DBP6, ATP-dependent RNA helicase DBP6, Saccharomyces cerevisiae

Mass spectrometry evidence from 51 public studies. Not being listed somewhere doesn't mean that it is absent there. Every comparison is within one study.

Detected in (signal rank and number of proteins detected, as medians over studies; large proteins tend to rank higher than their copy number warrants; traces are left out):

cultured cells: rank 1500 of 3600 (46 studies, middle half 1300 to 1800)

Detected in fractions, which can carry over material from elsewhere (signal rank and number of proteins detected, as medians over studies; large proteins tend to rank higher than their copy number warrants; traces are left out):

cultured cells, 24,000 g pellet: rank 500 of 3400 (1 study)
cultured cells, chromatin: rank 580 of 4300 (2 studies, 490 to 670)
cultured cells, 78,000 g pellet: rank 500 of 2800 (1 study)
cultured cells, 12,000 g pellet: rank 720 of 3600 (1 study)
cultured cells, nucleus: rank 840 of 3400 (1 study)
cultured cells, insoluble fraction: rank 890 of 3200 (2 studies, 830 to 950)
cultured cells, mitochondria: rank 870 of 3000 (1 study)

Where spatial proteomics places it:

nucleus: yeast cells

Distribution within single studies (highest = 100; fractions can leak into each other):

fractions of cultured cells: ER membranes, Rtn1 immunoisolation 100, crude membranes 51, carbonate-washed membranes 41, whole 31
fractions of cultured cells: 24,000 g pellet 100, 78,000 g pellet 79, 12,000 g pellet 74, 6,000 g pellet 40, down to cytosol 12

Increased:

Saccharomyces cerevisiae cells; 2 h recovery vs YPE growth, wild type: 1.8× (n=3)

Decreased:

wild-type Saccharomyces cerevisiae cells grown in SCD medium; tunicamycin (4 h) vs untreated: 1.8× (n=4)
wild-type Saccharomyces cerevisiae cells grown in SCD medium; tunicamycin (4 h) vs untreated, in rpn4 deletion cells: 1.7× (n=4)
soluble fraction of Saccharomyces cerevisiae cultures; 46 °C for 30 min vs 25 °C: quantified only in 25 °C (n=3)
Saccharomyces cerevisiae chemostat cultures at dilution rate 0.2 per hour; nitrogen limitation (C/N 30) vs carbon limitation: 1.3× (n=2)
Saccharomyces cerevisiae chemostat cultures at dilution rate 0.2 per hour; nitrogen limitation (C/N 50) vs carbon limitation: 1.5× (n=2)
chromatin fraction of alpha-factor G1-arrested Saccharomyces cerevisiae cells; Zeocin vs untreated, in wild-type cells: 1.6× (n=3)
Saccharomyces cerevisiae cells; 37 °C for 60 min vs 25 °C, Hsf1-depleted Msn2/4-deleted cells: 1.5× (n=3)
clarified lysate of Saccharomyces cerevisiae BY4742 cells from log-phase culture; desiccated and rehydrated soluble fraction vs total lysate: 1.5× (n=3)
whole-cell homogenate of Saccharomyces cerevisiae (strain SSY122) cells grown in SCD medium; 8 mM DTT (2 h) vs untreated: 1.5× (n=3)
whole-cell homogenate of Saccharomyces cerevisiae (strain SSY122) cells grown in SCD medium; 2 ug/ml tunicamycin (3 h) vs untreated: 1.6× (n=3)
Saccharomyces cerevisiae cells; ethanol vs glucose as carbon source, wild type: 2× (n=4)

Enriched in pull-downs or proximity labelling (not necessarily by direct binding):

anti-HA pull-downs from Saccharomyces cerevisiae cells grown on ethanol; HA-Gid11 pull-down vs untagged control, cells grown on ethanol: 2.1× (n=4)

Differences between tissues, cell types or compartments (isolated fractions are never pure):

high-speed sedimentation fractions of cross-linked lysate of Saccharomyces cerevisiae cells expressing Myc-tagged Tpk3; pellet vs supernatant fraction, unstressed: quantified only in pellet unstressed (n=3)

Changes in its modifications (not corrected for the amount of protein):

S73 phosphorylation (P53734): Saccharomyces cerevisiae BY4741 cells; starvation vs exponential growth: quantified only in Exponential (n=2)